Homo sapiens T-cell differentiation antigen CD6 (CD6) [P30203]

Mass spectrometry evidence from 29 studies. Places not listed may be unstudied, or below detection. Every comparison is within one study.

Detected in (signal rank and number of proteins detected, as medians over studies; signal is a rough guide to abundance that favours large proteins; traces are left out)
- induced regulatory T cells: rank 790 of 3500 (1 study)
- memory T cells: rank 1000 of 5500 (1 study)
- naive T cells: rank 1100 of 5400 (1 study)
- CD4+CCR6+ T cells: rank 1300 of 5000 (1 study)
- CD3+ T cells: rank 1100 of 3100 (1 study)
- CD4+ T cells: rank 1900 of 7700 (2 studies, 1300 to 2500)
- activated CD4+ T cells: rank 1300 of 3400 (1 study)
- LP-1 cells: rank 2000 of 8100 (1 study)
- conventional CD4+ T cells: rank 1300 of 3000 (1 study)
- CD4+ CAR-T cells: rank 1900 of 5100 (1 study)
- CD8+ T cells: rank 1300 of 2100 (2 studies, 670 to 2000)
- regulatory T cells: rank 1600 of 3100 (1 study)
- T cells: rank 1800 of 3900 (4 studies, 1200 to 2200)
- CD8+ T cell clones: rank 1600 of 2800 (1 study)
- CD8+ CAR-T cells: rank 2800 of 6400 (1 study)
- MOLT-4 cells: rank 3300 of 6100 (1 study)
- peripheral blood mononuclear cells: rank 3200 of 5500 (2 studies, 2800 to 3700)
- JJN-3 cells: rank 4300 of 8400 (1 study)
- melanoma: rank 4900 of 7300 (1 study)
- OPM-2 cells: rank 5100 of 8100 (1 study)

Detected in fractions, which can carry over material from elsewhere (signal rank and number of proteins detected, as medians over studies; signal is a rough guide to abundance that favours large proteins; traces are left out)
- CD4+ T cells, cell surface: rank 48 of 420 (1 study)
- CD4+ T cells, extracellular vesicles: rank 190 of 1000 (1 study)
- regulatory T cells, extracellular vesicles: rank 190 of 840 (1 study)
- CD8+ T cells, extracellular vesicles: rank 160 of 580 (1 study)

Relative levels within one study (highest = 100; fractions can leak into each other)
- ALL-SIL cells 100, TALL-104 cells 99, P12-ICHIKAWA cells 97, HPB-ALL cells 93, down to NALM-6 cells 8

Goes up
- chronically stimulated human primary CD8+ T cells expanded in culture; TWS119 (7 µmol/L) vs DMSO: 2.1-fold (n=3)
- human Jurkat T cells; activation for 18 h vs unstimulated: 2.2-fold (n=3)

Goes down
- human ALL-SIL T-cell acute lymphoblastic leukemia cells; triciribine (6 h) vs DMSO (6 h): 1.3-fold (n=4)
- primary B cells isolated from human peripheral blood and cultured; EBV infection (2 days) vs uninfected: 1.8-fold (n=3)
- primary B cells isolated from human peripheral blood and cultured; EBV infection (4 days) vs uninfected: 3.3-fold (n=3)
- primary B cells isolated from human peripheral blood and cultured; EBV infection (7 days) vs uninfected: 2.5-fold (n=3)
- primary B cells isolated from human peripheral blood and cultured; EBV infection (14 days) vs uninfected: 3.8-fold (n=3)
- primary B cells isolated from human peripheral blood and cultured; EBV infection (28 days) vs uninfected: 9.8-fold (n=3)
- IL-2 expanded human MAIT cells isolated from blood and cultured; stimulation (anti-CD3/CD28, IL-12, IL-18, 18 h) vs IL-2 only: 2-fold (n=4)
- in vitro stimulated primary human T cells; chronic vs acute stimulation at day 6: 2.9-fold (n=3)
- in vitro stimulated primary human T cells; chronic vs acute stimulation at day 8: 4.1-fold (n=3)

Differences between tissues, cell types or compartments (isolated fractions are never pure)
- extracellular vesicles from conditioned medium of human Jurkat cells; 100,000 g pellet vs 10,000 g pellet: 3.1-fold higher (n=3)
- Homo sapiens; regulatory T cells vs conventional CD4+ T cells: 1.7-fold lower (n=3)